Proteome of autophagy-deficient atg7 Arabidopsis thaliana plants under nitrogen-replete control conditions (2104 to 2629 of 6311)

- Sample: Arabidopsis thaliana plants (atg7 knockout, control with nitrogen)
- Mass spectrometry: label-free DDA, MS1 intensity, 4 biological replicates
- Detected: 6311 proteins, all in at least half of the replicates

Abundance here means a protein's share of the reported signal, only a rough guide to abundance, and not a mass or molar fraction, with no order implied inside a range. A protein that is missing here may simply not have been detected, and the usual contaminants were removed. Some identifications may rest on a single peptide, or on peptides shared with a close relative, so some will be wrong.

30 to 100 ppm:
symbol,protein
5FCL,"5-formyltetrahydrofolate cyclo-ligase, mitochondrial"
AAE13,Malonate--CoA ligase
ABCI7,"Protein ABCI7, chloroplastic"
ACCT1,Acetyl-CoA acetyltransferase 1
ADT5,"Arogenate dehydratase 5, chloroplastic"
AGAL1,Alpha-galactosidase 1
AOC2,"Allene oxide cyclase 2, chloroplastic"
APK1,"Adenylyl-sulfate kinase 1, chloroplastic"
APP2,Aminopeptidase P2
ARP4,Actin-related protein 4
ASP4,"Aspartate aminotransferase, cytoplasmic isozyme 2"
At1g01170,(thale cress) hypothetical protein
At1g06650,1-aminocyclopropane-1-carboxylate oxidase homolog 3
At1g07040,"2-oxoadipate dioxygenase/decarboxylase, chloroplastic"
At1g08370,mRNA-decapping enzyme-like protein
At1g10510,embryo defective 2004
At1g10590,At1g10590/F20B24_1
At1g16870,Small ribosomal subunit protein mS29
AT1G20225.1,
At1g21080,At1g21080/T22I11_9
At1g21850,SKU5 similar 8
At1g22430,Alcohol dehydrogenase-like 1
At1g24050,At1g24050/T23E23_11
At1g29470,Probable methyltransferase PMT24
AT1G34220.2,
At1g43190,Polypyrimidine tract-binding protein homolog 3
At1g51560,CREG-like beta-barrel domain-containing protein
At1g52670,"biotin/lipoyl attachment domain containing 2, BCCP-Like Protein 1"
At1g56700,"Peptidase C15, pyroglutamyl peptidase I-like protein"
At1g60770,Large ribosomal subunit protein mL101 (rPPR4)
At1g67350,At1g67350
At1g71840,Transducin family protein / WD-40 repeat family protein
At1g77060,"Carboxyvinyl-carboxyphosphonate phosphorylmutase, chloroplastic"
At1g77670,At1g77670
At1g79010,"NADH dehydrogenase [ubiquinone] iron-sulfur protein 8-A, mitochondrial"
At2g03820,Nonsense-Mediated mRNA Decay 3
At2g25310,ER membrane protein complex subunit-like protein (DUF2012)
At2g25830,Probable transcriptional regulatory protein At2g25830
At2g30930,Expressed protein
At2g33410,RNA-binding glycine-rich protein D2
At2g34160,Uncharacterized protein At2g34160
At2g34970,Translation initiation factor eIF2B subunit epsilon
At2g37230,Large ribosomal subunit protein mL102 (rPPR5)
At2g37500,"Arginine biosynthesis bifunctional protein ArgJ, chloroplastic"
At2g40600,Appr-1-p processing enzyme family protein
At2g41380,(thale cress) hypothetical protein
At2g44920,"Thylakoid lumenal 15 kDa protein 1, chloroplastic"
At2g45060,Alanine-tRNA ligase
At2g46540,At2g46540/F11C10.23
At2g47710,Adenine nucleotide alpha hydrolases-like superfamily protein
AT2S3,2S seed storage protein 3
At3g01130,ATP synthase E chain
At3g02650,Small ribosomal subunit protein mS80 (rPPR6)
At3g04710,tetratricopeptide repeat 10
At3g04830,ER membrane protein complex subunit 2
At3g09350,Fes1A
At3g17770,At3g17770
At3g19990,Uncharacterized protein At3g19990
At3g20370,TRAF-like family protein
At3g23300,Probable methyltransferase PMT1
At3g29185,BIOGENESIS FACTOR REQUIRED FOR ATP SYNTHASE 1
At3g44330,Nicalin
AT3G48720.1,DEFICIENT IN CUTIN FERULATE
At3g50270,HXXXD-type acyl-transferase family protein
At3g53970,Probable proteasome inhibitor
AT3G61990.1,O-MTase family 3 protein
At4g02340,soluble epoxide hydrolase
At4g13180,Uncharacterized protein
At4g13720,Inosine triphosphate pyrophosphatase
AT4G16060.1,
At4g17560,Large ribosomal subunit protein bL19cz
At4g23620,"Ribosomal protein L25/Gln-tRNA synthetase, anti-codon-binding domain-containing protein"
At4g24340,At4g24340
At4g24930,"Thylakoid lumenal 17.9 kDa protein, chloroplastic"
At4g26220,Probable caffeoyl-CoA O-methyltransferase At4g26220
At4g29670,"Thioredoxin-like 2-2, chloroplastic"
At4g31490,Coatomer subunit beta-2
At4g31790,Probable diphthine methyl ester synthase
At4g32285,Probable clathrin assembly protein At4g32285
At4g33120,Uncharacterized protein
At4g33720,Pathogenesis-related protein 1
At4g34920,Phosphatidylinositol-specific phospholipase C X domain-containing protein
At4g37550,Acetamidase/Formamidase family protein
At5g01010,Uncharacterized protein At5g01010
At5g07030,Peptidase A1 domain-containing protein
At5g09770,At5g09770
At5g10160,3-hydroxyacyl-[acyl-carrier-protein] dehydratase
At5g11810,Uncharacterized protein
At5g11900,Translation machinery-associated protein 22
At5g16400,"Thioredoxin F2, chloroplastic"
At5g18420,CCR4-NOT transcription complex subunit 11
At5g18800,NADH dehydrogenase [ubiquinone] 1 alpha subcomplex subunit 8-B
At5g19140,(thale cress) hypothetical protein
At5g24260,At5g24260
At5g24710,Transducin/WD40-2 Protien
At5g27450,Mevalonate kinase
At5g37475,Eukaryotic translation initiation factor 3 subunit J
AT5G45500.2,
At5g48020,2-oxoglutarate (2OG) and Fe(II)-dependent oxygenase superfamily protein
AT5G54760.3,
At5g58410,E3 ubiquitin-protein ligase listerin
At5g64430,At5g64430
At5g66090,Cell wall integrity/stress response component
At5g67150,HXXXD-type acyl-transferase family protein
At5g67630,"Reptin, RVB2, RuvBL2, Tip49b"
ATG8B,Autophagy-related protein 8b
AXR1,NEDD8-activating enzyme E1 regulatory subunit AXR1
BAHD1,BAHD acyltransferase At5g47980
BCAT5,"Branched-chain-amino-acid aminotransferase 5, chloroplastic"
BCHC2,BEACH domain-containing protein C2
BGLU18,Beta-D-glucopyranosyl abscisate beta-glucosidase
BGLU21,Beta-glucosidase 21
CBSX1,"CBS domain-containing protein CBSX1, chloroplastic"
CCD1,"Carotenoid 9,10(9',10')-cleavage dioxygenase 1"
CEP2,KDEL-tailed cysteine endopeptidase CEP2
ChiC,Class V chitinase
ChlADR1,"NADPH-dependent aldehyde reductase 1, chloroplastic"
CHY1,3-hydroxyisobutyryl-CoA hydrolase 1
CLB,Calcium-dependent lipid-binding protein
CML20,Probable calcium-binding protein CML20
COX5B-2,"Cytochrome c oxidase subunit 5b-2, mitochondrial"
CPK4,Calcium-dependent protein kinase 4
CPK5,Calcium-dependent protein kinase 5
CPN10-1,"10 kDa chaperonin 1, chloroplastic"
CYP28,"Peptidyl-prolyl cis-trans isomerase CYP28, chloroplastic"
CYP98A3,Cytochrome P450 98A3
CYSD2,Bifunctional L-3-cyanoalanine synthase/cysteine synthase D2
DIR6,Dirigent protein 6
DJ1D,Protein DJ-1 homolog D
DRP3A,Dynamin-related protein 3A
ECA4,"Calcium-transporting ATPase 4, endoplasmic reticulum-type"
ECT2,YTH domain-containing protein ECT2
EFTS,"Elongation factor Ts, mitochondrial"
EIF(ISO)4G2,Eukaryotic translation initiation factor isoform 4G-2
EIF2A,Eukaryotic translation initiation factor 2 subunit alpha
EIF4E1,Eukaryotic translation initiation factor 4E-1
EMB2369,"Leucine--tRNA ligase, chloroplastic/mitochondrial"
EMB2761,"Threonine--tRNA ligase, chloroplastic/mitochondrial 2"
FACT,Fatty alcohol:caffeoyl-CoA acyltransferase
FDC1,"Ferredoxin C 1, chloroplastic"
FKBP16-4,"Peptidyl-prolyl cis-trans isomerase FKBP16-4, chloroplastic"
FKBP19,"Peptidyl-prolyl cis-trans isomerase FKBP19, chloroplastic"
FPS2,Farnesyl pyrophosphate synthase 2
FSD3,"Superoxide dismutase [Fe] 3, chloroplastic"
FTSH5,"ATP-dependent zinc metalloprotease FTSH 5, chloroplastic"
FUC95A,Alpha-L-fucosidase 2
GATA,"Glutamyl-tRNA(Gln) amidotransferase subunit A, chloroplastic/mitochondrial"
GDPD5,Glycerophosphodiester phosphodiesterase GDPD5
GER1,GDP-L-fucose synthase 1
GFAT1,Glutamine--fructose-6-phosphate aminotransferase [isomerizing] 1
GID8,Protein GID8 homolog
GLL23,Inactive GDSL esterase/lipase-like protein 23
GLP2A,Germin-like protein subfamily 1 member 18
GPP2,(DL)-glycerol-3-phosphatase 2
HAC1,"Protein HIGH ARSENIC CONTENT 1, mitochondrial"
HDA5,Histone deacetylase 5
HHL1,"Protein HHL1, chloroplastic"
HLB1,Protein HLB1
HMT-2,Homocysteine S-methyltransferase 2
HST,Shikimate O-hydroxycinnamoyltransferase
IDH6,"Isocitrate dehydrogenase [NAD] catalytic subunit 6, mitochondrial"
IGMT1,Indole glucosinolate O-methyltransferase 1
ILR1,IAA-amino acid hydrolase ILR1
IPK2b,Inositol polyphosphate multikinase beta
IPS3,Probable inositol 3-phosphate synthase isozyme 3
IPUT1,Inositol phosphorylceramide glucuronosyltransferase 1
KAS,"3-oxoacyl-[acyl-carrier-protein] synthase, mitochondrial"
KIN10,SNF1-related protein kinase catalytic subunit alpha KIN10
KLCR1,Protein KINESIN LIGHT CHAIN-RELATED 1
LGALDH,L-galactose dehydrogenase
LHCA1,"Chlorophyll a-b binding protein 6, chloroplastic"
LSG1-2,GTPase LSG1-2
LSM3B,Sm-like protein LSM3B
LSM5,Sm-like protein LSM5
MAP1B,"Methionine aminopeptidase 1B, chloroplastic"
MAP65-1,65-kDa microtubule-associated protein 1
MES1,Methylesterase 1
MPC1,Mitochondrial pyruvate carrier 1
MSRB5,Peptide methionine sulfoxide reductase B5
MTACP2,"Acyl carrier protein 2, mitochondrial"
MURE,"UDP-N-acetylmuramoyl-L-alanyl-D-glutamate--2,6-diaminopimelate ligase MurE homolog, chloroplastic"
NBP35,Cytosolic Fe-S cluster assembly factor NBP35
NIFU4,"NifU-like protein 4, mitochondrial"
NUDT1,Nudix hydrolase 1
NUP50A,Nuclear pore complex protein NUP50A
OST1A,Dolichyl-diphosphooligosaccharide--protein glycosyltransferase subunit 1A
OTU1,OVARIAN TUMOR DOMAIN-containing deubiquitinating enzyme 1
OVA1,"Methionine--tRNA ligase, chloroplastic/mitochondrial"
PAB,"Protein IN CHLOROPLAST ATPASE BIOGENESIS, chloroplastic"
PAL2,Phenylalanine ammonia-lyase 2
PAP8,"Probable plastid-lipid-associated protein 8, chloroplastic"
PDF1B,"Peptide deformylase 1B, chloroplastic/mitochondrial"
PDIL5-2,Protein disulfide-isomerase 5-2
PDX11,Pyridoxal 5'-phosphate synthase subunit PDX1.1
PEX11E,Peroxisomal membrane protein 11E
PFK6,ATP-dependent 6-phosphofructokinase 6
PGLP2,Phosphoglycolate phosphatase 2
PIP1-3,Aquaporin PIP1-3
PIP2-6,Probable aquaporin PIP2-6
PIP2-7,Aquaporin PIP2-7
PP2A1,Serine/threonine-protein phosphatase PP2A-1 catalytic subunit
PPR336,Small ribosomal subunit protein mS86 (rPPR1)
PRP19B,Pre-mRNA-processing factor 19 homolog 2
PRS2,"Ribose-phosphate pyrophosphokinase 2, chloroplastic"
PRXIID,Peroxiredoxin-2D
PSA3,"Photosystem I assembly factor PSA3, chloroplastic"
PSAE2,"Photosystem I reaction center subunit IV B, chloroplastic"
PSB27-1,"Photosystem II repair protein PSB27-H1, chloroplastic"
psbH,Photosystem II reaction center protein H
PSBR,"Photosystem II 10 kDa polypeptide, chloroplastic"
PSL4,Glucosidase 2 subunit beta
PTAC2,"Pentatricopeptide repeat-containing protein At1g74850, chloroplastic"
QS,"Quinolinate synthase, chloroplastic"
RABA1E,Ras-related protein RABA1e
RABD1,Ras-related protein RABD1
RAD23B,Ubiquitin receptor RAD23b
REP,Rab escort protein 1
RER3,"Protein RETICULATA-RELATED 3, chloroplastic"
RGGA,RGG repeats nuclear RNA binding protein A
RH22,DEAD-box ATP-dependent RNA helicase 22
RH50,DEAD-box ATP-dependent RNA helicase 50
RPL12B,Large ribosomal subunit protein uL11y
RPL34,Large ribosomal subunit protein bL34c
rpoB,DNA-directed RNA polymerase subunit beta
rpoC1,DNA-directed RNA polymerase subunit beta'
RPP3A,Large ribosomal subunit protein P3z
RPS31,Small ribosomal subunit protein bTHXc
RZ1A,Glycine-rich RNA-binding protein RZ1A
S-ACP-DES6,"Stearoyl-[acyl-carrier-protein] 9-desaturase 6, chloroplastic"
SAC9,Probable phosphoinositide phosphatase SAC9
SAG13,Senescence-associated protein 13
SAT3,"Serine acetyltransferase 3, mitochondrial"
SCPL26,Serine carboxypeptidase-like 26
SCPL29,Serine carboxypeptidase-like 29
SDR1,(+)-neomenthol dehydrogenase
SDRA,Short-chain dehydrogenase/reductase SDRA
SEC5A,Exocyst complex component SEC5A
SECA1,"Protein translocase subunit SECA1, chloroplastic"
SMT2,24-methylenesterol C-methyltransferase 2
SNX1,Sorting nexin 1
SPK1,Guanine nucleotide exchange factor SPIKE 1
STI,Protein STICHEL
STL2P,SEC12-like protein 2
STR2,Thiosulfate/3-mercaptopyruvate sulfurtransferase 2
STT3A,Dolichyl-diphosphooligosaccharide--protein glycosyltransferase subunit STT3A
SUMO1,Small ubiquitin-related modifier 1
SUS4,Sucrose synthase 4
SYNC3,"Asparagine--tRNA ligase, cytoplasmic 3"
TFCD,Tubulin-folding cofactor D
THA2,Probable low-specificity L-threonine aldolase 2
TIM44-2,Mitochondrial import inner membrane translocase subunit TIM44-2
TOL3,TOM1-like protein 3
TRM9,tRNA (carboxymethyluridine(34)-5-O)-methyltransferase
TRPA1,Tryptophan synthase alpha chain
TS2,"Threonine synthase 2, chloroplastic"
U2A',U2 small nuclear ribonucleoprotein A'
UAH,Ureidoglycolate hydrolase
UBC13,Ubiquitin-conjugating enzyme E2 13
UCH2,Ubiquitin carboxyl-terminal hydrolase 2
UGT73B1,UDP-glycosyltransferase 73B1
UGT78D2,Flavonol 3-O-glucosyltransferase
UGT87A2,UDP-glycosyltransferase 87A2
UPF1,Regulator of nonsense transcripts 1 homolog
URH1,Uridine nucleosidase 1
URH2,Probable uridine nucleosidase 2
UXS5,UDP-glucuronic acid decarboxylase 5
VDAC4,Mitochondrial outer membrane protein porin 4
VHA-F,V-type proton ATPase subunit F
VPS26A,Vacuolar protein sorting-associated protein 26A
WEB1,Protein WEAK CHLOROPLAST MOVEMENT UNDER BLUE LIGHT 1
XI-K,Myosin-17

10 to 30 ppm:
gene,protein
2ODDC23.1,Homoarginine-6-hydroxylase 2-ODD-C23.1
4CL2,4-coumarate--CoA ligase 2
ADF1,Actin-depolymerizing factor 1
ADF10,Actin-depolymerizing factor 10
ADF2,Actin-depolymerizing factor 2
AGD2,Probable aldo-keto reductase 2
AGD5,ADP-ribosylation factor GTPase-activating protein AGD5
AGD9,Probable ADP-ribosylation factor GTPase-activating protein AGD9
AGO4,Protein argonaute 4
AHP2,Histidine-containing phosphotransfer protein 2
ALY3,THO complex subunit 4C
AP2M,AP-2 complex subunit mu
ARF3,ADP-ribosylation factor 3
ARI7,Probable E3 ubiquitin-protein ligase ARI7
ARL8A,ADP-ribosylation factor-like protein 8a
ASA2,"Anthranilate synthase alpha subunit 2, chloroplastic"
ASN3,Asparagine synthetase [glutamine-hydrolyzing] 3
At1g03030,(thale cress) hypothetical protein
At1g03350,BSD domain-containing protein
At1g06620,1-aminocyclopropane-1-carboxylate oxidase homolog 1
At1g07440,Tropinone reductase homolog At1g07440
At1g12200,Flavin-containing monooxygenase FMO GS-OX-like 2
At1g16800,P-loop containing nucleoside triphosphate hydrolases superfamily protein
At1g27530,Ubiquitin-fold modifier-conjugating enzyme 1
At1g30470,SIT4 phosphatase-associated family protein
At1g35420,Carboxymethylenebutenolidase homolog
At1g43690,Uncharacterized protein At1g43690
At1g51650,"ATP synthase subunit epsilon, mitochondrial"
At1g55450,S-adenosyl-L-methionine-dependent methyltransferases superfamily protein
At1g66530,"Arginine--tRNA ligase, cytoplasmic"
At1g68300,(thale cress) hypothetical protein
At1g69250,Uncharacterized protein
AT1G71920.6,HISTIDINE BIOSYNTHESIS 6B
At1g71950,Subtilisin Propeptide-Like Inhibitor 1
At1g78820,EP1-like glycoprotein 1
At1g80500,Trafficking protein particle complex subunit 2
At2g01190,PIGMENT DEFECTIVE 331
At2g15860,DUF7798 domain-containing protein
AT2G18740.1,"PORCUPINE, Sm protein E1"
At2g20280,Zinc finger CCCH domain-containing protein 21
At2g23540,GDSL esterase/lipase At2g23540
At2g30695,peptidylprolyl isomerase
At2g31060,EMBRYO DEFECTIVE 2785
At2g32850,non-specific serine/threonine protein kinase
At2g33845,Expressed protein
At2g35605,(thale cress) hypothetical protein
At2g38710,Uncharacterized protein At2g38710
At2g39670,Radical SAM superfamily protein
At3g01980,NAD(P)-binding Rossmann-fold superfamily protein
At3g03100,Probable NADH dehydrogenase [ubiquinone] 1 alpha subcomplex subunit 12
At3g03920,Putative H/ACA ribonucleoprotein complex subunit 1-like protein 1
At3g06610,DNA-binding enhancer protein-like protein
At3g08947,ARM repeat superfamily protein
At3g15090,AT3g15090/K15M2_24
At3g16190,Probable inactive nicotinamidase At3g16190
At3g16230,AT3G16230 protein
At3g19870,AP-5 complex subunit beta-like protein
At3g27570,AT3g27570/MMJ24_12
At3g28460,Methyltransferase
AT3G44100.1,
At3g45770,"Enoyl-[acyl-carrier-protein] reductase, mitochondrial"
At3g51730,Pulmonary surfactant-associated protein B
AT3G63160.1,"outer envelope protein 7.2, outer envelope protein 6"
At4g01883,Coenzyme Q-binding protein COQ10 START domain-containing protein
At4g02530,"Thylakoid lumenal 16.5 kDa protein, chloroplastic"
At4g05150,Uncharacterized protein AT4g05150
At4g09620,Uncharacterized protein At4g09620
At4g14342,Uncharacterized protein At4g14342
AT4G16990.12,"RESISTANCE TO LEPTOSPHAERIA MACULANS 3, TIR-NBS16"
At4g18930,Cyclic phosphodiesterase
At4g23730,glucose-6-phosphate 1-epimerase
At4g26910,"Dihydrolipoyllysine-residue succinyltransferase component of 2-oxoglutarate dehydrogenase complex 2, mitochondrial"
At4g29700,Uncharacterized protein
At4g35360,Pantothenate kinase
AT4G38810.2,CALCIUM SENSOR
AT4G39040.1,CRM family member subfamily 4
At4g39970,Haloacid dehalogenase-like hydrolase domain-containing protein At4g39970
AT5G04400.1,NAC domain containing protein 77
At5g04420,Acyl-CoA-binding domain-containing protein
At5g07830,Heparanase-like protein 1
At5g10460,At5g10460
At5g15870,"glucan endo-1,3-beta-D-glucosidase"
At5g16940,Carbon-sulfur lyase
At5g25940,Nodulin-like protein
At5g28740,Uncharacterized protein
At5g39080,Uncharacterized protein
AT5G46020.1,"MUtant, Snc1-Enhancing, 7"
At5g47840,"Adenylate kinase 2, chloroplastic"
AT5G47950.1,"HXXXD-type acyl-transferase family protein, BRASSINOSTEROID INACTIVATOR2"
At5g64130,(thale cress) hypothetical protein
At5g64270,Nuclear protein-like
At5g65950,Response to Oligogalacturonide-2
At5g66470,"GTPase ERA-like, chloroplastic"
At5g66720,Probable protein phosphatase 2C 80
ATG8F,Autophagy-related protein 8f
BAM2,"Beta-amylase 2, chloroplastic"
BGAL6,Beta-galactosidase 6
BGLU25,Probable inactive beta-glucosidase 25
BIO2,"Biotin synthase, mitochondrial"
BOLA4,"Protein BOLA4, chloroplastic/mitochondrial"
BPG2,"GTP-binding protein BRASSINAZOLE INSENSITIVE PALE GREEN 2, chloroplastic"
BRN1,RNA-binding protein BRN1
CBSCBSPB1,CBS domain-containing protein CBSCBSPB1
CBSX2,"CBS domain-containing protein CBSX2, chloroplastic"
CDI,Protein CDI
CEQORH,Chloroplast envelope quinone oxidoreductase homolog
CIB22,NADH dehydrogenase [ubiquinone] 1 beta subcomplex subunit 9
CIP1,COP1-interactive protein 1
CITRX,"Thioredoxin-like protein CITRX, chloroplastic"
CKL2,Casein kinase 1-like protein 2
CLPD,"Chaperone protein ClpD, chloroplastic"
CRB,12S seed storage protein CRB
CRR6,"Protein CHLORORESPIRATORY REDUCTION 6, chloroplastic"
CSN6A,COP9 signalosome complex subunit 6a
CSP4,Cold shock domain-containing protein 4
CUL4,Cullin-4
CYC1-2,"Cytochrome c1 2, heme protein, mitochondrial"
CYP19-2,Peptidyl-prolyl cis-trans isomerase CYP19-2
CYP37,"Peptidyl-prolyl cis-trans isomerase CYP37, chloroplastic"
CYP71A16,Cytochrome P450 71A16
CYP71B23,Cytochrome P450 71B23
CYP79F1,Dihomomethionine N-hydroxylase
CYP97B3,"Cytochrome P450 97B3, chloroplastic"
D14,Strigolactone esterase D14
D2HGDH,"D-2-hydroxyglutarate dehydrogenase, mitochondrial"
DEGP1,"Protease Do-like 1, chloroplastic"
DEK4,DEK domain-containing chromatin-associated protein 4
DIT2-1,"Dicarboxylate transporter 2.1, chloroplastic"
DRG1,Developmentally-regulated G-protein 1
DRP2B,Dynamin-2B
EMB2731,ER membrane protein complex subunit 8/9 homolog
EMB514,Protein EMBRYO DEFECTIVE 514
ERD15,Protein EARLY RESPONSIVE TO DEHYDRATION 15
ERF1-3,Eukaryotic peptide chain release factor subunit 1-3
FAD-OXR,Berberine bridge enzyme-like 22
FIB1,rRNA 2'-O-methyltransferase fibrillarin 1
FIP1,GEM-like protein 1
G6PD1,"Glucose-6-phosphate 1-dehydrogenase 1, chloroplastic"
GGB,Geranylgeranyl transferase type-1 subunit beta
GGH2,Gamma-glutamyl hydrolase 2
GGPPS1,"Heterodimeric geranylgeranyl pyrophosphate synthase large subunit 1, chloroplastic"
GGR,"Heterodimeric geranylgeranyl pyrophosphate synthase small subunit, chloroplastic"
GLCAK1,Glucuronokinase 1
GT-1,Trihelix transcription factor GT-1
HCF101,"Fe-S cluster assembly factor HCF101, chloroplastic"
HIPL1,HIPL1 protein
HISN1B,"ATP phosphoribosyltransferase 2, chloroplastic"
HNL,Alpha-hydroxynitrile lyase
HOL3,Probable thiol methyltransferase 2
HSP90-4,Heat shock protein 90-4
IBR3,Probable acyl-CoA dehydrogenase IBR3
ICL,Isocitrate lyase
IMPA3,Importin subunit alpha-3
IPS1,Inositol-3-phosphate synthase isozyme 1
ISA3,"Isoamylase 3, chloroplastic"
ISPE,"4-diphosphocytidyl-2-C-methyl-D-erythritol kinase, chloroplastic"
ISU1,Iron-sulfur cluster assembly protein 1
JAL10,Jacalin-related lectin 10
KAT5,"3-ketoacyl-CoA thiolase 5, peroxisomal"
KDSA2,2-dehydro-3-deoxyphosphooctonate aldolase 2
KEA2,"K(+) efflux antiporter 2, chloroplastic"
KIN2,Stress-induced protein KIN2
LCB1,Long chain base biosynthesis protein 1
LIGB,Extradiol ring-cleavage dioxygenase
LSM6B,Sm-like protein LSM36B
LTP2,Non-specific lipid-transfer protein 2
LYM1,LysM domain-containing GPI-anchored protein 1
MBD10,Methyl-CpG-binding domain-containing protein 10
MBF1A,Multiprotein-bridging factor 1a
MCCB,"Methylcrotonoyl-CoA carboxylase beta chain, mitochondrial"
MDC12.19,Protein GET4
MOS14,Transportin MOS14
MSI2,WD-40 repeat-containing protein MSI2
MSI4,WD-40 repeat-containing protein MSI4
MTERF4,"Transcription termination factor MTERF4, chloroplastic"
NCA1,Protein NCA1
NCL,Sodium/calcium exchanger NCL
ND2,NADH-ubiquinone oxidoreductase chain 2
NRP1,Nodulin-related protein 1
NSN1,Guanine nucleotide-binding protein-like NSN1
NTR1,"Thioredoxin reductase 1, mitochondrial"
OEP24B,"Outer envelope pore protein 24B, chloroplastic"
OST1B,Dolichyl-diphosphooligosaccharide--protein glycosyltransferase subunit 1B
P4H2,Prolyl 4-hydroxylase 2
PAHX,Phytanoyl-CoA dioxygenase
PAI1,"N-(5'-phosphoribosyl)anthranilate isomerase 1, chloroplastic"
PAS1,Peptidyl-prolyl cis-trans isomerase PASTICCINO1
PCBER1,Phenylcoumaran benzylic ether reductase 1
PDX12,Pyridoxal 5'-phosphate synthase-like subunit PDX1.2
petA,Cytochrome f
petB,Cytochrome b6
PLDDELTA,Phospholipase D delta
PME44,Probable pectinesterase/pectinesterase inhibitor 44
PME46,Probable pectinesterase/pectinesterase inhibitor 46
PP2AB1,Serine/threonine protein phosphatase 2A 55 kDa regulatory subunit B alpha isoform
PPC4-2,Probable protein phosphatase 2C 21
PPD4,"PsbP domain-containing protein 4, chloroplastic"
PRF3,Profilin-3
PRFB1,"Peptide chain release factor PrfB1, chloroplastic"
PRXQ,"Peroxiredoxin Q, chloroplastic"
PSAH2,"Photosystem I reaction center subunit VI-2, chloroplastic"
psbF,Cytochrome b559 subunit beta
PTAC14,Protein PLASTID TRANSCRIPTIONALLY ACTIVE 14
PUX1,Plant UBX domain-containing protein 1
RABA2C,Ras-related protein RABA2c
RABE1A,Ras-related protein RABE1a
RAD52-2,"DNA repair RAD52-like protein 2, chloroplastic"
RANBP1C,Ran-binding protein 1 homolog c
RANGAP1,RAN GTPase-activating protein 1
RGTA1,Geranylgeranyl transferase type-2 subunit alpha 1
RH37,DEAD-box ATP-dependent RNA helicase 37
RH39,DEAD-box ATP-dependent RNA helicase 39
RNS2,Ribonuclease 2
RPL27AC,Large ribosomal subunit protein uL15x
rpl33,Large ribosomal subunit protein bL33c
RS2Z33,Serine/arginine-rich splicing factor RS2Z33
RSZ22,Serine/arginine-rich splicing factor RSZ22
RUK,Serine/threonine-protein kinase RUNKEL
SAR1B,Small COPII coat GTPase SAR1B
SBE2.1,"1,4-alpha-glucan-branching enzyme 2-1, chloroplastic/amyloplastic"
SCAMP3,Secretory carrier-associated membrane protein 3
SCPL42,Serine carboxypeptidase-like 42
SCPL8,Serine carboxypeptidase-like 8
SEC23E,Protein transport protein SEC23 E
SG1,"protein SLOW GREEN 1, chloroplastic"
SMD3B,Small nuclear ribonucleoprotein SmD3b
SNF4,Sucrose nonfermenting 4-like protein
SPP3B,Probable sucrose-phosphatase 3b
SPPA,"Serine protease SPPA, chloroplastic"
SPR1,Protein SPIRAL1
SPS2,Probable sucrose-phosphate synthase 2
SR34,Serine/arginine-rich-splicing factor SR34
TGA2,Transcription factor TGA2
THY-1,Bifunctional dihydrofolate reductase-thymidylate synthase 1
TIC32,"Short-chain dehydrogenase TIC 32, chloroplastic"
TIM10,Mitochondrial import inner membrane translocase subunit TIM10
TIP2-1,Aquaporin TIP2-1
TOC33,"Translocase of chloroplast 33, chloroplastic"
TOM20-2,Mitochondrial import receptor subunit TOM20-2
TRS130,Trafficking protein particle complex II-specific subunit 130 homolog
TUBG1,Tubulin gamma-1 chain
UBC27,Ubiquitin-conjugating enzyme E2 27
UBC5,Ubiquitin-conjugating enzyme E2 5
UBC9,SUMO-conjugating enzyme UBC9
UCRY,"Cytochrome b-c1 complex subunit 10, mitochondrial"
UGT71B1,UDP-glycosyltransferase 71B1
UGT71C1,Flavonol 3-O-glucosyltransferase UGT71C1
UGT79B2,UDP-glycosyltransferase 79B2
UGT92A1,UDP-glycosyltransferase 92A1
VHA-G2,V-type proton ATPase subunit G2
VPS52,Vacuolar protein sorting-associated protein 52 A
WCRKC2,"Thioredoxin-like 3-2, chloroplastic"
XCP1,Cysteine protease XCP1
Y14,RNA-binding protein Y14
YLMG1-1,"YlmG homolog protein 1-1, chloroplastic"